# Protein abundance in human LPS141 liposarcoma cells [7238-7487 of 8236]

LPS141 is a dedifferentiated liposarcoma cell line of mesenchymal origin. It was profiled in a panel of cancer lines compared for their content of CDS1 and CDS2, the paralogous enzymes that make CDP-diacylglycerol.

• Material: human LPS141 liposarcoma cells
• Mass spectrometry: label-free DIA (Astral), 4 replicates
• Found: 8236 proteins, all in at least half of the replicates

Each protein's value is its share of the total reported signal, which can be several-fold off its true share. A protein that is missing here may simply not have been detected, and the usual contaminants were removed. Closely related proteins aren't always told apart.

• SIMC1 [2.2 ppm, detected in 2 of 4]
• RAB39B [2.2 ppm]
• GAB1 [2.2 ppm]
• TOR2A [2.2 ppm]
• UNC5B [2.2 ppm]
• OTUD3 [2.2 ppm]
• FBXO41 [2.2 ppm, detected in 2 of 4]
• SDC1 [2.2 ppm, detected in 3 of 4]
• CDCA4 [2.2 ppm, detected in 3 of 4]
• KRIT1 [2.2 ppm, detected in 3 of 4]
• N4BP2 [2.2 ppm, detected in 3 of 4]
• USP30 [2.2 ppm]
• NFX1 [2.2 ppm]
• JAG1 [2.2 ppm]
• CUL9 [2.2 ppm]
• SIKE1 [2.2 ppm]
• KBTBD6/KBTBD7 [2.2 ppm]
• TTC39B [2.2 ppm]
• PUS7L [2.2 ppm]
• PRDM15 [2.1 ppm, detected in 3 of 4]
• MUS81 [2.1 ppm]
• PBRM1 [2.1 ppm, detected in 3 of 4]
• SSX2IP [2.1 ppm]
• HMBOX1 [2.1 ppm, detected in 2 of 4]
• MCEE [2.1 ppm, detected in 3 of 4]
• ABL2 [2.1 ppm]
• SUV39H1 [2.1 ppm]
• METTL21A [2.1 ppm]
• TIAM1 [2.1 ppm]
• PIGB [2.1 ppm, detected in 2 of 4]
• TRAF5 [2.1 ppm]
• ARHGAP26 [2.1 ppm]
• DEPDC5 [2.1 ppm, detected in 2 of 4]
• ACP6 [2.1 ppm, detected in 2 of 4]
• TEPSIN [2.1 ppm]
• ADCY9 [2.1 ppm]
• CHIC2 [2.1 ppm]
• SEPSECS [2.1 ppm]
• SHROOM3 [2.1 ppm]
• NAB1 [2.1 ppm, detected in 3 of 4]
• MTMR10 [2.1 ppm]
• PPP2R5B [2.1 ppm, detected in 2 of 4]
• NABP1 [2.1 ppm, detected in 3 of 4]
• RNASET2 [2.1 ppm, detected in 3 of 4]
• EXO1 [2.1 ppm]
• KCTD18 [2.1 ppm]
• NOL4L [2.1 ppm]
• EVL [2.1 ppm, detected in 3 of 4]
• CNTRL [2 ppm]
• TTC7A [2 ppm, detected in 3 of 4]
• MED22 [2 ppm]
• VPS37C [2 ppm, detected in 3 of 4]
• MT-ATP6 [2 ppm, detected in 3 of 4]
• DROSHA [2 ppm]
• ATP9B [2 ppm, detected in 3 of 4]
• SGCB [2 ppm]
• VPS13B [2 ppm]
• ADAT3 [2 ppm, detected in 3 of 4]
• AGA [2 ppm, detected in 3 of 4]
• CYP2U1 [2 ppm, detected in 3 of 4]
• CSPP1 [2 ppm]
• SFXN4 [2 ppm, detected in 2 of 4]
• YJU2B [2 ppm, detected in 3 of 4]
• TET2 [2 ppm, detected in 2 of 4]
• TTC7B [2 ppm]
• KBTBD8 [2 ppm]
• ZNF324 [2 ppm, detected in 3 of 4]
• USP38 [2 ppm]
• FEM1C [2 ppm, detected in 2 of 4]
• RHBDF2 [2 ppm]
• RADX [2 ppm]
• SDCCAG8 [2 ppm, detected in 3 of 4]
• DCAF10 [2 ppm]
• JAK2 [2 ppm]
• ITM2B [2 ppm, detected in 2 of 4]
• TRHDE [2 ppm, detected in 2 of 4]
• CENPN [2 ppm]
• CHST3 [2 ppm]
• PALMD [2 ppm]
• PABIR1 [2 ppm, detected in 3 of 4]
• MEX3C [2 ppm]
• INIP [2 ppm, detected in 2 of 4]
• RASSF2 [2 ppm]
• NIPA1 [2 ppm, detected in 3 of 4]
• RAB15 [2 ppm]
• ZFY/ZFX [1.9 ppm, detected in 3 of 4]
• MON1A [1.9 ppm, detected in 3 of 4]
• ALKBH1 [1.9 ppm]
• FAM120C [1.9 ppm]
• MTRF1L [1.9 ppm]
• SHB [1.9 ppm]
• TTC14 [1.9 ppm]
• TNK2 [1.9 ppm, detected in 3 of 4]
• FGF1 [1.9 ppm, detected in 3 of 4]
• PDSS2 [1.9 ppm, detected in 3 of 4]
• IFT56 [1.9 ppm, detected in 3 of 4]
• BBS7 [1.9 ppm]
• KLHL36 [1.9 ppm, detected in 2 of 4]
• FZD7 [1.9 ppm]
• NCOA4 [1.9 ppm]
• TDRP [1.9 ppm, detected in 3 of 4]
• BNC1 [1.9 ppm]
• TMEM54 [1.9 ppm, detected in 3 of 4]
• FXN [1.9 ppm, detected in 3 of 4]
• ASNSD1 [1.9 ppm]
• PLAT [1.9 ppm, detected in 3 of 4]
• ZDHHC7 [1.9 ppm, detected in 3 of 4]
• TRNAU1AP [1.9 ppm, detected in 3 of 4]
• PLD2 [1.9 ppm]
• GREB1 [1.9 ppm]
• DTNB [1.9 ppm, detected in 3 of 4]
• PLSCR3 [1.9 ppm, detected in 2 of 4]
• TSTD2 [1.9 ppm]
• ZNF277 [1.9 ppm]
• WSB2 [1.9 ppm]
• HLA-F [1.9 ppm, detected in 2 of 4]
• WDFY2 [1.9 ppm]
• BICRA [1.9 ppm]
• KDM8 [1.9 ppm]
• NEGR1 [1.9 ppm, detected in 3 of 4]
• LRP11 [1.9 ppm, detected in 2 of 4]
• FOXD2 [1.9 ppm]
• DTWD1 [1.9 ppm]
• EPHB3 [1.9 ppm, detected in 2 of 4]
• TPCN1 [1.9 ppm, detected in 3 of 4]
• PDXK [1.9 ppm, detected in 3 of 4]
• MAP2K5 [1.9 ppm]
• ANKIB1 [1.9 ppm]
• SLC35E1 [1.9 ppm, detected in 3 of 4]
• NEO1 [1.9 ppm]
• DDX60L [1.8 ppm]
• ARID3B [1.8 ppm]
• OFD1 [1.8 ppm]
• SLF2 [1.8 ppm]
• SPATA13 [1.8 ppm]
• RFX7 [1.8 ppm]
• FAM76B [1.8 ppm]
• WWC1 [1.8 ppm]
• FITM2 [1.8 ppm, detected in 3 of 4]
• ASTE1 [1.8 ppm]
• ROR1 [1.8 ppm, detected in 3 of 4]
• DIP2C [1.8 ppm]
• ADCK5 [1.8 ppm]
• TWNK [1.8 ppm, detected in 3 of 4]
• ZSCAN25 [1.8 ppm, detected in 3 of 4]
• ZFYVE9 [1.8 ppm]
• SNX21 [1.8 ppm]
• SMPD1 [1.8 ppm]
• SLC2A6 [1.8 ppm, detected in 2 of 4]
• CRTC3 [1.8 ppm]
• SNAPC4 [1.8 ppm]
• NCOA1 [1.8 ppm, detected in 3 of 4]
• GATAD1 [1.8 ppm]
• RNF149 [1.8 ppm, detected in 3 of 4]
• NR1H2 [1.8 ppm]
• SREBF2 [1.8 ppm]
• FBXL15 [1.8 ppm, detected in 3 of 4]
• IFT57 [1.8 ppm, detected in 3 of 4]
• OGFRL1 [1.8 ppm, detected in 3 of 4]
• AMPD2 [1.8 ppm]
• SMPDL3A [1.8 ppm, detected in 2 of 4]
• EFCAB14 [1.8 ppm, detected in 3 of 4]
• EID2 [1.8 ppm]
• NCKAP5L [1.8 ppm, detected in 3 of 4]
• FNIP1 [1.8 ppm, detected in 3 of 4]
• TOMM5 [1.8 ppm, detected in 2 of 4]
• AP5S1 [1.8 ppm]
• MT-CO1 [1.8 ppm, detected in 2 of 4]
• FZR1 [1.8 ppm]
• C6orf120 [1.8 ppm]
• TMEM177 [1.8 ppm]
• ADAMTS12 [1.7 ppm]
• ARHGAP23 [1.7 ppm]
• ZBTB40 [1.7 ppm]
• RUSC2 [1.7 ppm]
• LRR1 [1.7 ppm]
• PCGF5 [1.7 ppm]
• ATG4A [1.7 ppm, detected in 2 of 4]
• SLC6A17 [1.7 ppm]
• ALS2 [1.7 ppm]
• SLC39A10 [1.7 ppm, detected in 3 of 4]
• PELI2 [1.7 ppm, detected in 3 of 4]
• HOXB4 [1.7 ppm, detected in 3 of 4]
• SEMA4C [1.7 ppm]
• SLC35B3 [1.7 ppm, detected in 2 of 4]
• TRAF3IP1 [1.7 ppm]
• MICB [1.7 ppm, detected in 2 of 4]
• ZBTB14 [1.7 ppm, detected in 3 of 4]
• ZDHHC17 [1.7 ppm]
• PTPRS [1.7 ppm]
• COX18 [1.7 ppm, detected in 2 of 4]
• KDM4B [1.7 ppm]
• RTTN [1.7 ppm]
• POMT2 [1.7 ppm, detected in 3 of 4]
• USP20 [1.7 ppm, detected in 3 of 4]
• KBTBD11 [1.7 ppm]
• ARHGAP11A [1.7 ppm]
• SHFL [1.7 ppm]
• MAP3K1 [1.7 ppm, detected in 3 of 4]
• TMEM131L [1.7 ppm]
• XRCC3 [1.7 ppm]
• UPRT [1.7 ppm]
• DNAL1 [1.7 ppm, detected in 3 of 4]
• CCDC71 [1.7 ppm]
• OPLAH [1.7 ppm, detected in 2 of 4]
• TROAP [1.7 ppm, detected in 3 of 4]
• ZER1 [1.7 ppm]
• N4BP3 [1.7 ppm, detected in 2 of 4]
• TMEM126B [1.7 ppm, detected in 3 of 4]
• ZNF292 [1.7 ppm]
• PRKAA2 [1.7 ppm]
• TFPI [1.7 ppm, detected in 3 of 4]
• ABCA1 [1.7 ppm]
• GGT1/GGT2P/GGT3P [1.7 ppm]
• SENP2 [1.7 ppm]
• GIGYF1 [1.6 ppm, detected in 3 of 4]
• STYX [1.6 ppm]
• ING3 [1.6 ppm]
• GON4L [1.6 ppm]
• MTF1 [1.6 ppm]
• STMN3 [1.6 ppm, detected in 2 of 4]
• MYSM1 [1.6 ppm, detected in 3 of 4]
• HOXC10 [1.6 ppm]
• B4GALT5 [1.6 ppm, detected in 2 of 4]
• GALNT5 [1.6 ppm, detected in 2 of 4]
• POLR3H [1.6 ppm, detected in 2 of 4]
• TXNDC11 [1.6 ppm]
• FANCG [1.6 ppm]
• ABI3 [1.6 ppm, detected in 2 of 4]
• COL15A1 [1.6 ppm]
• OSMR [1.6 ppm]
• PIGO [1.6 ppm]
• KLHL22 [1.6 ppm]
• ACOT11 [1.6 ppm]
• JRKL [1.6 ppm, detected in 3 of 4]
• SMARCD3 [1.6 ppm]
• FBXO44 [1.6 ppm, detected in 3 of 4]
• TMEM51 [1.6 ppm]
• HSPA12B [1.6 ppm, detected in 3 of 4]
• PNMA1 [1.6 ppm, detected in 2 of 4]
• SNX25 [1.6 ppm]
• UPF3A [1.6 ppm]
• PHLDB3 [1.6 ppm]
• SHROOM2 [1.6 ppm]
• ARRDC1 [1.6 ppm]
• RFFL [1.6 ppm, detected in 3 of 4]
• MPV17L2 [1.6 ppm, detected in 3 of 4]
• C19orf25 [1.6 ppm, detected in 3 of 4]
• RNFT1 [1.6 ppm]
• STEAP1 [1.6 ppm, detected in 2 of 4]